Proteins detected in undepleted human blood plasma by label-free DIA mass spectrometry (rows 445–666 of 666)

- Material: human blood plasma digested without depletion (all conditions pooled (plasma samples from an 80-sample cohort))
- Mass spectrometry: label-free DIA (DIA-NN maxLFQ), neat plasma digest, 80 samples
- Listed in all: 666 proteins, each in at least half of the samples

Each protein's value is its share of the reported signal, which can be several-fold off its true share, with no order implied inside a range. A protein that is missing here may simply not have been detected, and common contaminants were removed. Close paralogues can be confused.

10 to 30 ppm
ADAMTS-like protein 4 (ADAMTSL4); Anthrax toxin receptor 2 (ANTXR2); Asialoglycoprotein receptor 2 (ASGR2); ADP-ribosyl cyclase/cyclic ADP-ribose hydrolase 2 (BST1); Voltage-dependent calcium channel subunit alpha-2/delta-1 (CACNA2D1); Chloride intracellular channel protein 1 (CLIC1); Carboxypeptidase Q (CPQ); Cystatin-M (CST6); Low affinity immunoglobulin gamma Fc region receptor III-B (FCGR3B); Far upstream element-binding protein 1 (FUBP1); Histone H2B type 1-K (H2BC12/H2BC5/H2BC4/…); Intercellular adhesion molecule 3 (ICAM3); Insulin-like growth factor 2 (IGF2); Cation-independent mannose-6-phosphate receptor (IGF2R); Immunoglobulin heavy variable 3-20 (IGHV3-20); Galectin-3 (LGALS3); Myosin light polypeptide 6 (MYL6); PDZ and LIM domain protein 1 (PDLIM1); Ribonuclease pancreatic (RNASE1); Ribonuclease 4 (RNASE4); Secretoglobin family 3A member 1 (SCGB3A1); Amino acid transporter heavy chain SLC3A2 (SLC3A2); Tubulin alpha-1C chain (TUBA1C); Thioredoxin (TXN).

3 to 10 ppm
Angiotensin-converting enzyme (ACE); ADAMTS-like protein 2 (ADAMTSL2); Adhesion G protein-coupled receptor F5 (ADGRF5); Adhesion G-protein coupled receptor G6 (ADGRG6); CD166 antigen (ALCAM); Fructose-bisphosphate aldolase B (ALDOB); Angiopoietin-related protein 6 (ANGPTL6); Anthrax toxin receptor 1 (ANTXR1); ADP-ribosylation factor 3 (ARF3/ARF1); Actin-related protein 2/3 complex subunit 4 (ARPC4); Beta-1,4-galactosyltransferase 1 (B4GALT1); Beta-1,4-glucuronyltransferase 1 (B4GAT1); Brain acid soluble protein 1 (BASP1); Complement C1q tumor necrosis factor-related protein 3 (C1QTNF3); Carbonic anhydrase 2 (CA2); Cell adhesion molecule 1 (CADM1); Calreticulin (CALR); Adenylyl cyclase-associated protein 1 (CAP1); F-actin-capping protein subunit alpha-1 (CAPZA1); Caveolae-associated protein 2 (CAVIN2); Coiled-coil domain-containing protein 126 (CCDC126); C-C motif chemokine 14 (CCL14); CD109 antigen (CD109); Endosialin (CD248); Complement component C1q receptor (CD93); Cadherin-2 (CDH2); Cadherin-6 (CDH6); Cadherin-related family member 5 (CDHR5); Cartilage intermediate layer protein 1 (CILP); Cartilage intermediate layer protein 2 (CILP2).
Creatine kinase M-type (CKM); Collagen alpha-1(XV) chain (COL15A1); Collagen alpha-1(VI) chain (COL6A1); Coronin-1A (CORO1A); Coronin-1C (CORO1C); Coactosin-like protein (COTL1); Corticotropin-releasing factor-binding protein (CRHBP); Cystatin-B (CSTB); Cathepsin B (CTSB); Cathepsin S (CTSS); Cathepsin Z (CTSZ); Dermokine (DMKN); Dipeptidase 2 (DPEP2); Elongation factor 1-alpha 1 (EEF1A1/EEF1A1P5); Eukaryotic translation initiation factor 5A-1 (EIF5A); Endoglin (ENG); Exostosin-like 2 (EXTL2); Coagulation factor VIII (F8); Fumarylacetoacetase (FAH); Protein FAM3C (FAM3C); Prolyl endopeptidase FAP (FAP); Fibrillin-1 (FBN1); Flap endonuclease 1 (FEN1); Vascular endothelial growth factor receptor 3 (FLT4); Tissue alpha-L-fucosidase (FUCA1); Plasma alpha-L-fucosidase (FUCA2); Neutral alpha-glucosidase AB (GANAB); Golgi membrane protein 1 (GOLM1); Glutathione reductase, mitochondrial (GSR); Glutathione S-transferase omega-1 (GSTO1).
Granzyme K (GZMK); Histone H4 (H4C1); GDH/6PGL endoplasmic bifunctional protein (H6PD); Hemoglobin subunit gamma-2 (HBG2); Heat shock protein HSP 90-alpha (HSP90AA1); Heat shock protein HSP 90-beta (HSP90AB1); Heat shock 70 kDa protein 1A (HSPA1A/HSPA1B); Heat shock protein beta-1 (HSPB1); Hypoxia up-regulated protein 1 (HYOU1); Immunoglobulin heavy variable 1-69-2 (IGHV1-69-2); Probable non-functional immunoglobulin heavy variable 3-16 (IGHV3-16); Immunoglobulin lambda variable 3-12 (IGLV3-12); Immunoglobulin lambda variable 4-3 (IGLV4-3); Indian hedgehog protein (IHH); Scaffold protein ILK (ILK); Integrin alpha-IIb (ITGA2B); Integrin beta-3 (ITGB3); Integral membrane protein 2B (ITM2B); Mast/stem cell growth factor receptor Kit (KIT); Keratinocyte differentiation-associated protein (KRTDAP); Laminin subunit beta-1 (LAMB1); Leukocyte cell-derived chemotaxin-2 (LECT2); Galectin-1 (LGALS1); Galectin-related protein (LGALSL); LIM and senescent cell antigen-like-containing domain protein 1 (LIMS1); Limbic system-associated membrane protein (LSAMP); Leukotriene A-4 hydrolase (LTA4H); Latent-transforming growth factor beta-binding protein 1 (LTBP1); Alpha-mannosidase 2 (MAN2A1); Myoglobin (MB).
Malate dehydrogenase, cytoplasmic (MDH1); Multiple epidermal growth factor-like domains protein 8 (MEGF8); Matrix metalloproteinase-9 (MMP9); Macrophage mannose receptor 1 (MRC1); Myosin regulatory light polypeptide 9 (MYL9); Alpha-N-acetylglucosaminidase (NAGLU); Neuronal growth regulator 1 (NEGR1); Neogenin (NEO1); Nucleoside diphosphate kinase B (NME2); Neurogenic locus notch homolog protein 3 (NOTCH3); Oncoprotein-induced transcript 3 protein (OIT3); Oncostatin-M-specific receptor subunit beta (OSMR); Protein disulfide-isomerase (P4HB); Peptidyl-glycine alpha-amidating monooxygenase (PAM); Beta-parvin (PARVB); Protocadherin-12 (PCDH12); Programmed cell death protein 6 (PDCD6); Platelet-derived growth factor receptor beta (PDGFRB); Protein disulfide-isomerase A3 (PDIA3); Phosphatidylethanolamine-binding protein 4 (PEBP4); Phosphoglycerate kinase 1 (PGK1); Melanocyte protein PMEL (PMEL); Peptidyl-prolyl cis-trans isomerase B (PPIB); Peroxiredoxin-1 (PRDX1); Myeloblastin (PRTN3); Receptor-type tyrosine-protein phosphatase F (PTPRF); Receptor-type tyrosine-protein phosphatase S (PTPRS); Ras-related protein Rab-10 (RAB10); Ras-related protein Rab-11B (RAB11B); Lithostathine-1-alpha (REG1A).
Roundabout homolog 4 (ROBO4); Ubiquitin-ribosomal protein eS31 fusion protein (RPS27A); Ras suppressor protein 1 (RSU1); Protein S100-A4 (S100A4); Protein S100-A6 (S100A6); Protein S100-A8 (S100A8); Protein S100-A9 (S100A9); Serum amyloid A-2 protein (SAA2); Leukocyte elastase inhibitor (SERPINB1); Sonic hedgehog protein (SHH); Alpha-synuclein (SNCA); Sushi, nidogen and EGF-like domain-containing protein 1 (SNED1); Superoxide dismutase [Mn], mitochondrial (SOD2); Serglycin (SRGN); Soluble scavenger receptor cysteine-rich domain-containing protein SSC5D (SSC5D); Stomatin (STOM); Sushi, von Willebrand factor type A, EGF and pentraxin domain-containing protein 1 (SVEP1); Transcobalamin-2 (TCN2); Transketolase (TKT); Triosephosphate isomerase (TPI1); Tropomyosin alpha-1 chain (TPM1); Tropomyosin alpha-3 chain (TPM3); Tubulin beta chain (TUBB); Tubulin beta-1 chain (TUBB1); Uromodulin (UMOD); WD repeat-containing protein 1 (WDR1).

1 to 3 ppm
Aggrecan core protein (ACAN); Alpha-actinin-4 (ACTN4); Actin-related protein 2/3 complex subunit 3 (ARPC3); Actin-related protein 2/3 complex subunit 5 (ARPC5); Calumenin (CALU); Calpain-1 catalytic subunit (CAPN1); C-C motif chemokine 18 (CCL18); Cell division control protein 42 homolog (CDC42); Chromogranin-A (CHGA); Chitinase-3-like protein 1 (CHI3L1); Chitotriosidase-1 (CHIT1); C-type lectin domain family 11 member A (CLEC11A); Calsyntenin-1 (CLSTN1).
Contactin-3 (CNTN3); Collagen alpha-1(I) chain (COL1A1); Collagen alpha-2(VI) chain (COL6A2); Pro-cathepsin H (CTSH); Cytochrome c (CYCS); D-dopachrome decarboxylase (DDT); Epidermal growth factor receptor (EGFR); Exostosin-1 (EXT1); Extracellular serine/threonine protein kinase FAM20C (FAM20C); Ficolin-1 (FCN1); Four and a half LIM domains protein 1 (FHL1); Rab GDP dissociation inhibitor beta (GDI2); Glutathione S-transferase P (GSTP1).
Hyaluronidase-1 (HYAL1); Immunoglobulin lambda variable 5-52 (IGLV5-52); Neutrophil gelatinase-associated lipocalin (LCN2); Prelamin-A/C (LMNA); Hepatocyte growth factor receptor (MET); C-type mannose receptor 2 (MRC2); Myosin light chain 1/3, skeletal muscle isoform (MYL1); Neural cell adhesion molecule 2 (NCAM2); Neuropilin-2 (NRP2); Protein disulfide-isomerase A6 (PDIA6); Plexin-B1 (PLXNB1); Purine nucleoside phosphorylase (PNP); Small ribosomal subunit protein eS4, Y isoform 1 (RPS4Y1/RPS4X).
Small COPII coat GTPase SAR1A (SAR1A); Secretoglobin family 3A member 2 (SCGB3A2); Semaphorin-4B (SEMA4B); Adapter SH3BGRL (SH3BGRL); Band 3 anion transport protein (SLC4A1); Hsc70-interacting protein (ST13/ST13P5); Transforming growth factor beta receptor type 3 (TGFBR3); Trans-Golgi network integral membrane protein 2 (TGOLN2); Vasodilator-stimulated phosphoprotein (VASP); Tryptophan--tRNA ligase, cytoplasmic (WARS1); 14-3-3 protein epsilon (YWHAE).

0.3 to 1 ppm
Serine protease HTRA1 (HTRA1); Protocadherin-18 (PCDH18).